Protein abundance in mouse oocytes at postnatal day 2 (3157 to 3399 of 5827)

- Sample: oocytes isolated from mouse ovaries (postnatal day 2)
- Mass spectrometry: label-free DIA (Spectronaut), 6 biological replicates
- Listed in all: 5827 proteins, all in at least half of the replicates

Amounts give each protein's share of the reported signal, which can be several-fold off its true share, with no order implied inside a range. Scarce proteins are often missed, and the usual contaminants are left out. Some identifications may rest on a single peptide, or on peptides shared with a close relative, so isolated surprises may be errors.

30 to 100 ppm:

| gene | protein id |
| --- | --- |
| Abitram | Q80ZQ9 |
| Abr | Q5SSL4 |
| Acaa1a | Q921H8 |
| Ada | P03958 |
| Akr1e2 | Q9DCT1 |
| Alkbh5 | Q3TSG4 |
| Ankrd27 | Q3UMR0 |
| Aptx | Q7TQC5 |
| Arvcf | P98203 |
| Atp5a1 | D3Z6F5 |
| Atp5mj | P56379 |
| Atp9a | O70228 |
| Bloc1s3 | Q5U5M8 |
| Ccdc127 | Q3TC33 |
| Cert1 | Q9EQG9 |
| Cog2 | Q921L5 |
| Cox7a1 | P56392 |
| Crbn | Q8C7D2 |
| Cwc22 | Q8C5N3 |
| Ddx56 | Q9D0R4 |
| Dhx16 | G3X8X0 |
| Dnajb1 | Q9QYJ3 |
| Dsn1 | Q9CYC5 |
| Eef1akmt1 | Q9CY45 |
| Enoph1 | Q8BGB7 |
| Ep300 | B2RWS6 |
| Ergic1 | Q9DC16 |
| Fam50a | Q9WV03 |
| Fam8a1 | Q3URQ4 |
| Fbp1 | Q9QXD6 |
| Fkbp15 | Q6P9Q6 |
| Gfpt1 | P47856 |
| Gid8 | Q9D7M1 |
| Gm10439 | A2AJU2 |
| Gstm1 | P10649 |
| Hmgcl | P38060 |
| Hp1bp3 | Q3TEA8 |
| Ikbkg | O88522 |
| Ilvbl | Q8BU33 |
| Impa2 | Q91UZ5 |
| Ints12 | Q9D168 |
| Ipo11 | Q8K2V6 |
| Isy1 | Q69ZQ2 |
| Itga6 | Q61739 |
| Kdm7a | Q3UWM4 |
| Kdsr | Q6GV12 |
| Klc1 | A0A5F8MPZ2 |
| Kti12 | Q9D1R2 |
| Larp1b | F6U5V1 |
| Lipi | F6YQT7 |
| Lrrc45 | Q8CIM1 |
| Med9 | Q8VCS6 |
| Mga | A2AWL7 |
| Mipep | A6H611 |
| Mlst8 | Q9DCJ1 |
| Myo10 | F8VQB6 |
| Ndufaf3 | Q9JKL4 |
| Ndufaf4 | Q9D1H6 |
| Ndufaf5 | A2APY7 |
| Nepro | Q8R2U2 |
| Nf1 | Q04690 |
| Nol11 | Q8BJW5 |
| Nol8 | E9QKD1 |
| Nop10 | Q9CQS2 |
| Nup160 | Q9Z0W3 |
| Osbpl9 | A2A8Z1 |
| Ostf1 | Q62422 |
| Pdxp | P60487 |
| Pibf1 | E9Q6K3 |
| Pip4p1 | Q3TWL2 |
| Plbd2 | Q3TCN2 |
| Pnkp | Q9JLV6 |
| Pola1 | P33609 |
| Polr3b | P59470 |
| Polr3g | Q6NXY9 |
| Ppp1r21 | Q3TDD9 |
| Prim2 | P33610 |
| Pum2 | Q80U58 |
| Pwp1 | Q99LL5 |
| Rab4b | Q91ZR1 |
| Rad51b | O35719 |
| Reep6 | Q9JM62 |
| Retreg3 | Q9CQV4 |
| Rnf181 | Q9CY62 |
| Rngtt | O55236 |
| Rsrc2 | S4R2L4 |
| Rtn4ip1 | Q924D0 |
| Sbf1 | Q6ZPE2 |
| Scrib | Q80U72 |
| Sdhaf2 | Q8C6I2 |
| Septin11 | Q8C1B7 |
| Sh3gl2 | Q62420 |
| Skic2 | Q6NZR5 |
| Slc39a7 | Q31125 |
| Smap1 | Q91VZ6 |
| Smndc1 | Q8BGT7 |
| Ssbp1 | Q8R2K3 |
| Tbp | P29037 |
| Tcf4 | A0A0J9YTR9 |
| Tln2 | A0A1L1SQ51 |
| Tm7sf3 | Q9CRG1 |
| Tom1l2 | Q5SRX1 |
| Trafd1 | Q3UDK1 |
| Trappc4 | Q9ES56 |
| Trmt11 | Q9CWH5 |
| Ube2h | P62257 |
| Ube2t | Q9CQ37 |
| Utp11 | Q9CZJ1 |
| Vps35l | Q8BWQ6 |
| Vwa8 | Q8CC88 |
| Wars2 | Q9CYK1 |
| Washc2 | Q6PGL7 |
| Wdr20 | Q3UWE6 |
| Zbtb10 | E9Q8X5 |
| Zfp638 | A0A0N4SV80 |
| Zfr | O88532 |

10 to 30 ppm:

| symbol | protein id |
| --- | --- |
| 2210010C04Rik | Q9CPN9 |
| Abhd10 | Q6PE15 |
| Acot6 | Q32Q92 |
| Acy3 | Q91XE4 |
| Akt3 | Q9WUA6 |
| Alg5 | Q9DB25 |
| Arih1 | Q9Z1K5 |
| Armc6 | Q8BNU0 |
| Atl1 | Q8BH66 |
| Atp2b3 | A2ALL9 |
| Bloc1s4 | Q8VED2 |
| Ccnyl1 | D3YUJ3 |
| Ccz1 | Q8C1Y8 |
| Cdc42se2 | Q8BGH7 |
| Cep126 | Q0VBV7 |
| Clcc1 | Q99LI2 |
| Cmc4 | Q61908 |
| Csk | P41241 |
| Cyb5d2 | Q5SSH8 |
| Dars2 | Q8BIP0 |
| Dbr1 | Q923B1 |
| Dcaf6 | Q9DC22 |
| Dnd1 | Q6VY05 |
| Dpysl2 | O08553 |
| Ears2 | Q9CXJ1 |
| Erich5 | Q8K0S2 |
| Exoc1 | Q8R3S6 |
| Exoc6 | Q8R313 |
| Exoc8 | Q6PGF7 |
| Eya3 | Q6P4T3 |
| Fbxl18 | E9PYR1 |
| Fbxl19 | Q6PB97 |
| Fbxl4 | Q8BH70 |
| Fbxw16 | Q497Z0 |
| Fcf1 | Q9CTH6 |
| Fdx2 | Q9CPW2 |
| Foxj2 | Q9ES18 |
| Fut8 | Q9WTS2 |
| Gabrr2 | P56476 |
| Gga2 | Q6P5E6 |
| Gm4779 | A0A1B0GR91 |
| Gnai3 | Q9DC51 |
| Golt1b | Q9CR60 |
| Grwd1 | Q810D6 |
| Heatr3 | Q8BQM4 |
| Hectd4 | E9Q2E4 |
| Herc1 | E9PZP8 |
| Hspa13 | Q8BM72 |
| Itsn1 | Q9Z0R4 |
| Ivd | Q9JHI5 |
| Kat7 | Q5SVQ0 |
| Katnb1 | Q8BG40 |
| Lclat1 | Q3UN02 |
| Ldb1 | P70662 |
| Lrrc14 | Q8VC16 |
| Mad1l1 | Q9WTX8 |
| Med17 | Q8VCD5 |
| Med25 | Q8VCB2 |
| Med30 | Q9CQI9 |
| Mpdu1 | Q8R0J2 |
| Mri1 | Q9CQT1 |
| Mrpl43 | Q5RL20 |
| Mrps16 | Q9CPX7 |
| Mrps18a | Q99N85 |
| Mtmr12 | Q80TA6 |
| Mto1 | Q923Z3 |
| Myo9a | Q8C170 |
| Ndrg1 | Q62433 |
| Ndufaf8 | A2AMZ4 |
| Nek9 | Q8K1R7 |
| Nob1 | Q8BW10 |
| Nthl1 | O35980 |
| Oas1e | A0A0J9YV76 |
| Pcmt1 | E0CYV0 |
| Pfkl | P12382 |
| Phf8 | Q80TJ7 |
| Plekhf2 | Q91WB4 |
| Pofut1 | Q91ZW2 |
| Polr1f | Q78WZ7 |
| Polr2l | P62876 |
| Ppfibp2 | O35711 |
| Pphln1 | Q8K2H1 |
| Prcc | Q9EQC8 |
| Prmt9 | Q3U3W5 |
| Prrc1 | Q3UPH1 |
| Qrsl1 | Q9CZN8 |
| Rab11fip5 | A0A0N4SW73 |
| Ranbp9 | P69566 |
| Rbm10 | Q99KG3 |
| Rbm4b | Q8VE92 |
| Rheb | Q921J2 |
| Ric8a | Q3TIR3 |
| Rnf115 | Q9D0C1 |
| Rnf123 | Q5XPI3 |
| Rnf170 | Q8CBG9 |
| Rpia | P47968 |
| Rrs1 | Q9CYH6 |
| Sapcd2 | Q9D818 |
| Scaf4 | Q7TSH6 |
| Selenot | P62342 |
| Septin2 | P42208 |
| Sil1 | Q9EPK6 |
| Sirt2 | Q8VDQ8 |
| Slx9 | P58468 |
| Smpd4 | Q6ZPR5 |
| Sorcs1 | Q9JLC4 |
| Sphk2 | Q9JIA7 |
| Supt6h | Q62383 |
| Tex16 | F6Z198 |
| Thoc7 | Q7TMY4 |
| Timm29 | Q8BGX2 |
| Tmem41b | Q8K1A5 |
| Tmx2 | Q9D710 |
| Tmx4 | Q8C0L0 |
| Trmt10c | Q3UFY8 |
| Uggt2 | E9Q4X2 |
| Unc13b | A0A140LJ69 |
| Urb2 | E9Q7L1 |
| Vamp4 | O70480 |
| Vps13d | B1ART1 |
| Washc4 | Q3UMB9 |
| Washc5 | Q8C2E7 |
| Wdr46 | Q9Z0H1 |
| Wdr48 | Q8BH57 |
| Yju2 | Q9D6J3 |
| Znf593 | Q9DB42 |
| Zyx | Q62523 |